Ixodes ricinus putative aminomethyl transferase (V5H1R2)

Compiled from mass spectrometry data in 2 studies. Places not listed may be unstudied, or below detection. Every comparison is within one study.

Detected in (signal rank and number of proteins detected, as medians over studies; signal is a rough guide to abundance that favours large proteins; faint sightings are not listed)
* midgut — #280 of 930 (2 studies, 130 to 420)

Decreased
* 3 days of feeding vs unfed [midgut of adult female Ixodes ricinus ticks]: 2-fold (n=3)
* 5 days of feeding vs unfed [midgut of adult female Ixodes ricinus ticks]: 2.4-fold (n=3)
* 4 days after detachment vs unfed [midgut of adult female Ixodes ricinus ticks]: 4.6-fold (n=3)
* 6 days after detachment vs unfed [midgut of adult female Ixodes ricinus ticks]: 4.1-fold (n=3)
* 11 days after detachment vs unfed [midgut of adult female Ixodes ricinus ticks]: 2.5-fold (n=3)